Title: MT-CO2, Cytochrome c oxidase subunit 2 in Macaca mulatta [P98038]

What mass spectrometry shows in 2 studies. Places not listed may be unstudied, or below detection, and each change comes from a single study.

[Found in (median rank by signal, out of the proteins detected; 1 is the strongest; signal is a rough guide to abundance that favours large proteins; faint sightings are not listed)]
- superior temporal gyrus [#56 of 6000 (1 study)]
- thymus [#64 of 6800 (1 study)]
- supramarginal gyrus [#64 of 6200 (1 study)]
- frontal pole [#66 of 6000 (1 study)]
- hypothalamus [#69 of 6100 (1 study)]
- pancreas [#67 of 5300 (1 study)]
- hippocampus [#71 of 5800 (1 study)]
- adrenal gland [#98 of 7100 (1 study)]
- duodenum [#110 of 5900 (1 study)]
- cecum [#120 of 6500 (1 study)]
- stomach [#130 of 6600 (1 study)]
- ileocecum [#130 of 5300 (1 study)]
- thyroid gland [#120 of 5000 (1 study)]
- skin of back [#140 of 5300 (1 study)]
- liver [#150 of 4900 (1 study)]
- fallopian tube [#170 of 6400 (1 study)]
- spleen [#200 of 6400 (1 study)]
- facial skin [#180 of 3400 (1 study)]
- primary visual cortex [#120 of 1200 (1 study)]
- dorsolateral prefrontal cortex [#120 of 1100 (1 study)]
- carotid artery [#290 of 4500 (1 study)]
- aortic arch [#320 of 4800 (1 study)]
- entorhinal cortex [#170 of 1300 (1 study)]
- femoral vein [#270 of 3300 (1 study)]
- femoral artery [#280 of 3500 (1 study)]
- lung [#470 of 6200 (1 study)]
- uterus [#410 of 4800 (1 study)]